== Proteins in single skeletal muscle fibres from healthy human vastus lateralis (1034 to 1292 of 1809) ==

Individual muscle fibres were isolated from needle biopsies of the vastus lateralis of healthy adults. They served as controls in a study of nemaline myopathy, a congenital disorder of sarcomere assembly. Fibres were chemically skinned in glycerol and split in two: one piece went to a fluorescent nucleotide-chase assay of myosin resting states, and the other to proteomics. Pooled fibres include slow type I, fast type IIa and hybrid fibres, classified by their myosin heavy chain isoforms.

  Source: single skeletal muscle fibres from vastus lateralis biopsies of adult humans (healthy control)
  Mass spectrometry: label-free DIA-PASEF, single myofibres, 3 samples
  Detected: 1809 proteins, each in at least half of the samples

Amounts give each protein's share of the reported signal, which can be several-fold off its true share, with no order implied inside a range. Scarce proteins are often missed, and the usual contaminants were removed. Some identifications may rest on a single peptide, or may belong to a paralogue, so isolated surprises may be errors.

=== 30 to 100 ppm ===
  A2M (Alpha-2-macroglobulin)
  AARS1 (Alanine--tRNA ligase, cytoplasmic)
  ABCF1 (ATP-binding cassette sub-family F member 1)
  ACOT13 (Acyl-coenzyme A thioesterase 13)
  ACP1 (Low molecular weight phosphotyrosine protein phosphatase)
  ACSL3 (Fatty acid CoA ligase Acsl3)
  ACTR3 (Actin-related protein 3)
  ADK (Adenosine kinase)
  ANP32A (Acidic leucine-rich nuclear phosphoprotein 32 family member A)
  ANXA11 (Annexin A11)
  ANXA7 (Annexin A7)
  APOB (Apolipoprotein B-100)
  APOC1 (Apolipoprotein C-I)
  APRT (Adenine phosphoribosyltransferase)
  ARHGDIA (Rho GDP-dissociation inhibitor 1)
  ARPC3 (Actin-related protein 2/3 complex subunit 3)
  ARPC4 (Actin-related protein 2/3 complex subunit 4)
  ATP1B4 (Protein ATP1B4)
  BCKDHA (2-oxoisovalerate dehydrogenase subunit alpha, mitochondrial)
  BST2 (Bone marrow stromal antigen 2)
  C4A (Complement C4-A)
  CA4 (Carbonic anhydrase 4)
  CAMKV (CaM kinase-like vesicle-associated protein)
  CAP1 (Adenylyl cyclase-associated protein 1)
  CAPRIN1 (Caprin-1)
  CAPZA1 (F-actin-capping protein subunit alpha-1)
  CCDC124 (Coiled-coil domain-containing protein 124)
  CCT5 (T-complex protein 1 subunit epsilon)
  CD99L2 (CD99 antigen-like protein 2)
  CDC42 (Cell division control protein 42 homolog)
  CEP162 (Centrosomal protein of 162 kDa)
  CES2 (Cocaine esterase)
  CFB (Complement factor B)
  CISD2 (CDGSH iron-sulfur domain-containing protein 2)
  CLUH (Clustered mitochondria protein homolog)
  COA1 (Cytochrome c oxidase assembly factor 1 homolog)
  COA7 (Cytochrome c oxidase assembly factor 7)
  COPS4 (COP9 signalosome complex subunit 4)
  CREG1 (Protein CREG1)
  CUL2 (Cullin-2)
  DARS2 (Aspartate--tRNA ligase, mitochondrial)
  DCAF6 (DDB1- and CUL4-associated factor 6)
  DDX39B (Spliceosome RNA helicase DDX39B)
  DDX3X (ATP-dependent RNA helicase DDX3X)
  DEFA1 (Neutrophil defensin 1)
  DENR (Density-regulated protein)
  DHODH (Dihydroorotate dehydrogenase (quinone), mitochondrial)
  DHRS7C (Dehydrogenase/reductase SDR family member 7C)
  DMAC2L (ATP synthase subunit s, mitochondrial)
  DNAJA2 (DnaJ homolog subfamily A member 2)
  DNAJA3 (DnaJ homolog subfamily A member 3, mitochondrial)
  DNAJA4 (DnaJ homolog subfamily A member 4)
  DTNA (Dystrobrevin alpha)
  DUSP3 (Dual specificity protein phosphatase 3)
  ECM1 (Extracellular matrix protein 1)
  EDF1 (Endothelial differentiation-related factor 1)
  EHBP1L1 (EH domain-binding protein 1-like protein 1)
  EHD1 (EH domain-containing protein 1)
  EIF1 (Eukaryotic translation initiation factor 1)
  EIF3B (Eukaryotic translation initiation factor 3 subunit B)
  EIF3D (Eukaryotic translation initiation factor 3 subunit D)
  EIF3F (Eukaryotic translation initiation factor 3 subunit F)
  EIF3I (Eukaryotic translation initiation factor 3 subunit I)
  EIF3J (Eukaryotic translation initiation factor 3 subunit J)
  EIF3K (Eukaryotic translation initiation factor 3 subunit K)
  EIF3L (Eukaryotic translation initiation factor 3 subunit L)
  EIF4E (Eukaryotic translation initiation factor 4E)
  EIF4G1 (Eukaryotic translation initiation factor 4 gamma 1)
  EIF5 (Eukaryotic translation initiation factor 5)
  EIF5B (Eukaryotic translation initiation factor 5B)
  ELAVL1 (ELAV-like protein 1)
  ELOB (Elongin-B)
  ELOC (Elongin-C)
  EPM2A (Laforin)
  ERH (Enhancer of rudimentary homolog)
  ERLIN2 (Erlin-2)
  ERP29 (Endoplasmic reticulum resident protein 29)
  ERP44 (Endoplasmic reticulum resident protein 44)
  ETFA (Electron transfer flavoprotein subunit alpha, mitochondrial)
  FARSB (Phenylalanine--tRNA ligase beta subunit)
  FBLN5 (Fibulin-5)
  FDPS (Farnesyl pyrophosphate synthase)
  FKBP2 (Peptidyl-prolyl cis-trans isomerase FKBP2)
  FXYD1 (Phospholemman)
  G3BP1 (Ras GTPase-activating protein-binding protein 1)
  GCN1 (Stalled ribosome sensor GCN1)
  GLO1 (Lactoylglutathione lyase)
  GLRX (Glutaredoxin-1)
  GNAS (Guanine nucleotide-binding protein G(s) subunit alpha isoforms short)
  GPD1L (Glycerol-3-phosphate dehydrogenase 1-like protein)
  GPS1 (COP9 signalosome complex subunit 1)
  GRB2 (Growth factor receptor-bound protein 2)
  GSS (Glutathione synthetase)
  HEBP2 (Heme-binding protein 2)
  HECTD1 (E3 ubiquitin-protein ligase HECTD1)
  HIBADH (3-hydroxyisobutyrate dehydrogenase, mitochondrial)
  HINT3 (Adenosine 5'-monophosphoramidase HINT3)
  HLA-DRA (HLA class II histocompatibility antigen, DR alpha chain)
  HNRNPD (Heterogeneous nuclear ribonucleoprotein D0)
  HNRNPL (Heterogeneous nuclear ribonucleoprotein L)
  HNRNPR (Heterogeneous nuclear ribonucleoprotein R)
  HOMER2 (Homer protein homolog 2)
  HSD17B12 (Very-long-chain 3-oxoacyl-CoA reductase)
  HSD17B4 (Peroxisomal multifunctional enzyme type 2)
  HTRA2 (Serine protease HTRA2, mitochondrial)
  IBA57 (Iron-sulfur cluster assembly factor IBA57, mitochondrial)
  IGHA2 (Immunoglobulin heavy constant alpha 2)
  IGHM (Immunoglobulin heavy constant mu)
  IGHV3-9 (Immunoglobulin heavy variable 3-9)
  IGKV2-30 (Immunoglobulin kappa variable 2-30)
  IGLV1-47 (Immunoglobulin lambda variable 1-47)
  ILVBL (2-hydroxyacyl-CoA lyase 2)
  IMPA2 (Inositol monophosphatase 2)
  ISCA2 (Iron-sulfur cluster assembly 2 homolog, mitochondrial)
  KNG1 (Kininogen-1)
  KPNA1 (Importin subunit alpha-5)
  KPNA3 (Importin subunit alpha-4)
  LAP3 (Cytosol aminopeptidase)
  LDAF1 (Lipid droplet assembly factor 1)
  LGALS3 (Galectin-3)
  LGALS3BP (Galectin-3-binding protein)
  LMAN1 (Protein ERGIC-53)
  LMO7 (LIM domain only protein 7)
  LRG1 (Leucine-rich alpha-2-glycoprotein)
  LRRC20 (Leucine-rich repeat-containing protein 20)
  LUM (Lumican)
  MAPRE1 (Microtubule-associated protein RP/EB family member 1)
  MAPRE2 (Microtubule-associated protein RP/EB family member 2)
  MATR3 (Matrin-3)
  MBNL1 (Muscleblind-like protein 1)
  MEMO1 (Protein MEMO1)
  MIF (Macrophage migration inhibitory factor)
  MLIP (Muscular LMNA-interacting protein)
  MMUT (Methylmalonyl-CoA mutase, mitochondrial)
  MRPL4 (Large ribosomal subunit protein uL4m)
  MRPL46 (Large ribosomal subunit protein mL46)
  MRPS11 (Small ribosomal subunit protein uS11m)
  MRPS17 (Small ribosomal subunit protein uS17m)
  MRPS22 (Small ribosomal subunit protein mS22)
  MRPS23 (Small ribosomal subunit protein mS23)
  MRPS30 (Large ribosomal subunit protein mL65)
  MRPS31 (Small ribosomal subunit protein mS31)
  MT-ND1 (NADH-ubiquinone oxidoreductase chain 1)
  MTX1 (Metaxin-1)
  MYBPH (Myosin-binding protein H)
  MYO1C (Unconventional myosin-Ic)
  NAMPT (Nicotinamide phosphoribosyltransferase)
  NAPA (Alpha-soluble NSF attachment protein)
  NDUFA1 (NADH dehydrogenase [ubiquinone] 1 alpha subcomplex subunit 1)
  NDUFAF3 (NADH dehydrogenase [ubiquinone] 1 alpha subcomplex assembly factor 3)
  NDUFAF6 (NADH dehydrogenase (ubiquinone) complex I, assembly factor 6)
  NDUFV3 (NADH dehydrogenase [ubiquinone] flavoprotein 3, mitochondrial)
  NIF3L1 (NIF3-like protein 1)
  NIPSNAP3B (Protein NipSnap homolog 3B)
  NPEPL1 (Probable aminopeptidase NPEPL1)
  NT5C1A (Cytosolic 5'-nucleotidase 1A)
  NUDT5 (ADP-sugar pyrophosphatase)
  NUP93 (Nuclear pore complex protein Nup93)
  OTUB1 (Ubiquitin thioesterase OTUB1)
  PALLD (Palladin)
  PARP1 (Poly [ADP-ribose] polymerase 1)
  PCCA (Propionyl-CoA carboxylase alpha chain, mitochondrial)
  PDIA4 (Protein disulfide-isomerase A4)
  PELO (Protein pelota homolog)
  PEPD (Xaa-Pro dipeptidase)
  PERM1 (PGC-1 and ERR-induced regulator in muscle protein 1)
  PFDN6 (Prefoldin subunit 6)
  PGD (6-phosphogluconate dehydrogenase, decarboxylating)
  PGK2 (Phosphoglycerate kinase 2)
  PLG (Plasminogen)
  PLP2 (Proteolipid protein 2)
  PLS3 (Plastin-3)
  PNPT1 (Polyribonucleotide nucleotidyltransferase 1, mitochondrial)
  PPL (Periplakin)
  PPP2R5A (Serine/threonine-protein phosphatase 2A 56 kDa regulatory subunit alpha isoform)
  PRDX5 (Peroxiredoxin-5, mitochondrial)
  PRKAB2 (5'-AMP-activated protein kinase subunit beta-2)
  PRTN3 (Myeloblastin)
  PRXL2A (Peroxiredoxin-like 2A)
  PSMB8 (Proteasome subunit beta type-8)
  PSMD7 (26S proteasome non-ATPase regulatory subunit 7)
  PTCD3 (Small ribosomal subunit protein mS39)
  RAB14 (Ras-related protein Rab-14)
  RAB21 (Ras-related protein Rab-21)
  RAB6A (Ras-related protein Rab-6A)
  RARS1 (Arginine--tRNA ligase, cytoplasmic)
  RBMX (RNA-binding motif protein, X chromosome)
  RDH14 (Retinol dehydrogenase 14)
  RNF123 (E3 ubiquitin-protein ligase RNF123)
  RO60 (RNA-binding protein RO60)
  RPL10 (Large ribosomal subunit protein uL16)
  RPL18 (Large ribosomal subunit protein eL18)
  RPL28 (Large ribosomal subunit protein eL28)
  RPL30 (Large ribosomal subunit protein eL30)
  RPL3L (Ribosomal protein uL3-like)
  RPS13 (Small ribosomal subunit protein uS15)
  RPS15 (Small ribosomal subunit protein uS19)
  RPS2 (Small ribosomal subunit protein uS5)
  RPS24 (Small ribosomal subunit protein eS24)
  RPS28 (Small ribosomal subunit protein eS28)
  RPS6 (Small ribosomal subunit protein eS6)
  RPS6KA3 (Ribosomal protein S6 kinase alpha-3)
  S100A1 (Protein S100-A1)
  S100A4 (Protein S100-A4)
  SAR1A (Small COPII coat GTPase SAR1A)
  SCARB2 (Lysosome membrane protein 2)
  SCP2 (Sterol carrier protein 2)
  SCYL2 (SCY1-like protein 2)
  SERPING1 (Plasma protease C1 inhibitor)
  SFXN1 (Sideroflexin-1)
  SGSH (N-sulphoglucosamine sulphohydrolase)
  SH3BGRL3 (SH3 domain-binding glutamic acid-rich-like protein 3)
  SH3GLB1 (Endophilin-B1)
  SKP1 (S-phase kinase-associated protein 1)
  SLC1A4 (Neutral amino acid transporter A)
  SLC25A5 (ADP/ATP translocase 2)
  SLC37A4 (Glucose-6-phosphate exchanger SLC37A4)
  SLC4A1 (Band 3 anion transport protein)
  SORBS1 (Sorbin and SH3 domain-containing protein 1)
  SPPL2A (Signal peptide peptidase-like 2A)
  SPTBN1 (Spectrin beta chain, non-erythrocytic 1)
  SRSF7 (Serine/arginine-rich splicing factor 7)
  SSR4 (Translocon-associated protein subunit delta)
  STIM1 (Stromal interaction molecule 1)
  STOML2 (Stomatin-like protein 2, mitochondrial)
  STXBP3 (Syntaxin-binding protein 3)
  SUN1 (SUN domain-containing protein 1)
  SUN2 (SUN domain-containing protein 2)
  SYNC (Syncoilin)
  TACO1 (Translational activator of cytochrome c oxidase 1)
  TAF15 (TATA-binding protein-associated factor 2N)
  TAGLN2 (Transgelin-2)
  TGFBI (Transforming growth factor-beta-induced protein ig-h3)
  TIMM50 (Mitochondrial import inner membrane translocase subunit TIM50)
  TINAGL1 (Tubulointerstitial nephritis antigen-like)
  TLN1 (Talin-1)
  TLN2 (Talin-2)
  TMCO1 (Calcium load-activated calcium channel)
  TMT1A (Thiol S-methyltransferase TMT1A)
  TMX2 (Thioredoxin-related transmembrane protein 2)
  TOM1 (Target of Myb1 membrane trafficking protein)
  TPD52L2 (Tumor protein D54)
  TPM4 (Tropomyosin alpha-4 chain)
  TXNL1 (Thioredoxin-like protein 1)
  TYMP (Thymidine phosphorylase)
  UBAC1 (Ubiquitin-associated domain-containing protein 1)
  UBE2N (Ubiquitin-conjugating enzyme E2 N)
  UBQLN1 (Ubiquilin-1)
  UGGT1 (UDP-glucose:glycoprotein glucosyltransferase 1)
  USP14 (Ubiquitin carboxyl-terminal hydrolase 14)
  USP15 (Ubiquitin carboxyl-terminal hydrolase 15)
  USP5 (Ubiquitin carboxyl-terminal hydrolase 5)
  VARS1 (Valine--tRNA ligase)
  VPS35 (Vacuolar protein sorting-associated protein 35)
  VTN (Vitronectin)
  WDR77 (Methylosome protein WDR77)
  XRCC5 (X-ray repair cross-complementing protein 5)
  XRCC6 (X-ray repair cross-complementing protein 6)
  YWHAQ (14-3-3 protein theta)